## Homo sapiens PTPN18 – Tyrosine-protein phosphatase non-receptor type 18

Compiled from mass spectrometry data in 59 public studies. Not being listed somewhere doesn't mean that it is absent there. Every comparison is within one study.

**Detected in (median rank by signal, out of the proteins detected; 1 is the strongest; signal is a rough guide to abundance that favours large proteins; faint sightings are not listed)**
- platelets — #1200 of 3300 (4 studies, 780 to 1400)
- blood platelets — #1500 of 3700 (2 studies, 1200 to 1800)
- blood neutrophils — #1600 of 4000 (2 studies, 1200 to 2100)
- monocytes — #1500 of 3400 (2 studies, 1400 to 1600)
- OCI-AML2 cells — #1900 of 4400 (1 study)
- neutrophils — #1900 of 3800 (2 studies, 790 to 3100)
- Kasumi-1 cells — #2100 of 4500 (1 study)
- T cells — #2500 of 5400 (1 study)
- spleen — #2000 of 3200 (1 study)
- MV4-11 cells — #2900 of 5300 (2 studies, 1300 to 4400)
- peripheral blood mononuclear cells — #3100 of 6300 (3 studies, 2100 to 3500)
- CD34+ hematopoietic stem/progenitor cells — #3600 of 7000 (1 study)
- iPSC-derived microglia — #3500 of 6500 (1 study)
- MCF7 cells — #3900 of 7800 (1 study)
- A431 cells — #4000 of 7900 (1 study)
- mobilized peripheral blood CD34+ cells — #4200 of 8300 (1 study)
- K562 cells — #4100 of 7700 (7 studies, 910 to 5400)
- memory T cells — #3600 of 5500 (1 study)
- leukemic stem/progenitor cells — #4300 of 7800 (1 study)
- HAP1 cells — #3900 of 6400 (1 study)
- RCC4 cells — #3900 of 6300 (1 study)
- monocyte-derived macrophages — #3800 of 5700 (2 studies, 3600 to 4000)
- AML cells — #3900 of 6000 (1 study)
- HEL cells — #3800 of 5500 (1 study)
- NCI-H2030 cells — #4600 of 7900 (1 study)
- SW1990 cells — #4400 of 7000 (1 study)
- lymphoma cell lines — #5200 of 9100 (1 study)
- LS180 cells — #5700 of 11000 (1 study)
- Jurkat cells — #4800 of 7500 (1 study)
- TEX cells — #4600 of 6800 (1 study)
- SEM cells — #5100 of 8100 (1 study)
- KBM-7 cells — #5000 of 7500 (1 study)
- NALM-6 cells — #5200 of 8100 (1 study)
- HCT116 cells — #7000 of 11000 (1 study)

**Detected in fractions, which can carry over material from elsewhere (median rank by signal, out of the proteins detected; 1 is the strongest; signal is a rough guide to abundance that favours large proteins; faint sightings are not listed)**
- UL3 cells, acid-soluble proteins — #98 of 340 (1 study)

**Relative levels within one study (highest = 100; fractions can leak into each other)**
- haematopoietic and lymphoid cancer cell lines 100, large intestine cancer cell lines 40, urinary tract cancer cells 29, bone cancer cell lines 25, down to biliary tract cancer cell lines 9
- HCC1954 cells 100, HCC70 cells 85, SK-BR-3 cells 82, HCC1937 cells 80, down to BT-549 cells 48
- NALM-16 cells 100, SUP-B15 cells 56, LC4-1 cells 54, HPB-ALL cells 52, down to ALL-SIL cells 9
- K562 cells 100, A431 cells 48, MCF7 cells 48, NCI-H2030 cells 33, down to SK-MEL-2 cells 14

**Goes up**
- embryoid body differentiation vs undifferentiated stem cells, in embryoid bodies differentiated from human HS980 embryonic stem cells vs human HS980 embryonic stem cells: 1.6× (n=3)
- cysteine-free vs cysteine-containing medium, LRRC58 siRNA, in human HEK293T cells: 2.6× (n=3)
- day 2 vs day 0 of neuronal differentiation, in H9 human embryonic stem cells differentiating into induced neurons by NGN2 induction: 3× (n=2)
- day 4 vs day 0 of neuronal differentiation, in H9 human embryonic stem cells differentiating into induced neurons by NGN2 induction: 2.2× (n=2)
- day 6 vs day 0 of neuronal differentiation, in H9 human embryonic stem cells differentiating into induced neurons by NGN2 induction: 1.8× (n=2)

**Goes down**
- EBV infection (2 days) vs uninfected, in primary B cells isolated from human peripheral blood and cultured: 1.7× (n=3)
- TNFa-mix vs untreated, in human Caco-2 cells: 1.6× (n=6)
- WEHI-092 (10 µM, 6 h) vs DMSO, in human DLD-1 colorectal cancer cells: 1.7× (n=5)
- WEHI-092 (6 h) vs DMSO, in human DLD-1 colorectal adenocarcinoma cells: 1.7× (n=5)
- miR-34a vs negative control siRNA, in human HEK293T cells: 1.3× (n=5)
- abasic-modified miR-34a vs negative control siRNA, in human HEK293T cells: 1.3× (n=5)
- MG132 vs DMSO in complete medium, in human HEK293T cells: 1.9× (n=4)
- MG132 vs DMSO in cysteine-free medium, in human HEK293T cells: 1.9× (n=4)
- day 12 vs day 0 of neuronal differentiation, in H9 human embryonic stem cells differentiating into induced neurons by NGN2 induction: 1.4× (n=2)
- CDS2 knockout vs control sgRNA, in human K562 leukemia cells: 1.6× (n=4)
- 10-fold excess cysteine vs complete medium (24 h), in human K562 cells: 1.6× (n=4)
- differentiation day 3 (72 h) vs proliferating myoblasts (day -1), in immortalized human KM155C25 skeletal muscle satellite cells: 1.3× (n=3)
- compound T (48 h) vs DMSO, in human LNCaP cells: 2.5× (n=3)
- tamoxifen-resistant (TAMR) vs parental, both serum-starved and unstimulated, in human MCF7 breast cancer cells: 2.4× (n=3)
- tamoxifen-resistant (TAMR) cells with 4-hydroxytamoxifen vs parental cells in normal medium, in human MCF7 breast cancer cells: 1.8× (n=3)
- IFN-γ (24 h) vs no IFN-γ, both with negative control siRNA, in human NCI-H1944 lung adenocarcinoma cells: 1.4× (n=3)
- IFN-γ (48 h) vs no IFN-γ, both with negative control siRNA, in human NCI-H1944 lung adenocarcinoma cells: 1.6× (n=3)
- IFN-γ (24 h) vs no IFN-γ, both with PTP4A1 siRNA, in human NCI-H1944 lung adenocarcinoma cells: 1.4× (n=3)

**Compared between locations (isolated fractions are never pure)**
- nucleus vs cytosol, resting cells, in Homo sapiens CD4+ T cells: 6.5× lower (n=3)
- membrane/organelle fraction vs cytosol, resting cells, in Homo sapiens CD4+ T cells: 2.2× lower (n=3)

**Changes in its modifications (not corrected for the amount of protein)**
- S341 phosphorylation (Q99952): 10% serum (10 min) vs untreated, in human HaCaT cells: 5.8× higher (n=4)
- T393 phosphorylation (Q99952): CRP-XL (10 µg/ml, 5 min) vs resting, in washed blood platelets from healthy adult volunteers: 3.6× lower (n=5)
- Y389 phosphorylation (Q99952): 30 min anti-IgM stimulation vs unstimulated, both with DMSO solvent, in human BL-2 Burkitt lymphoma cells: 1.5× higher (n=2)
- Y389 phosphotyrosine (Q99952): CRP-XL (10 µg/ml, 5 min) vs resting, in washed blood platelets from healthy adult volunteers: 1.9× higher (n=5)
- Y389 tyrosine phosphorylation (Q99952): CSK inhibitor (15 min) vs DMSO, in human HBL1 B-cell lymphoma cells: 2.9× higher (n=3)
- Y389 tyrosine phosphorylation (Q99952): CSK inhibitor (120 min) vs DMSO, in human HBL1 B-cell lymphoma cells: 1.6× higher (n=3)
- Y389 tyrosine phosphorylation (Q99952): 3-IB-PP1 (15 min) vs DMSO, in human TMD8 B-cell lymphoma cells expressing analog-sensitive CSK-T266G: 5× higher (n=2)
- Y389 tyrosine phosphorylation (Q99952): 3-IB-PP1 (120 min) vs DMSO, in human TMD8 B-cell lymphoma cells expressing analog-sensitive CSK-T266G: 3.8× higher (n=2)
- Y389 tyrosine phosphorylation (Q99952): CSK inhibitor (15 min) vs DMSO, in human TMD8 B-cell lymphoma cells: 6.3× higher (n=3)
- Y389 tyrosine phosphorylation (Q99952): CSK inhibitor (120 min) vs DMSO, in human TMD8 B-cell lymphoma cells: 3.5× higher (n=3)
- Y426 phosphotyrosine (Q99952): CRP-XL (10 µg/ml, 5 min) vs resting, in washed blood platelets from healthy adult volunteers: 2.6× higher (n=5)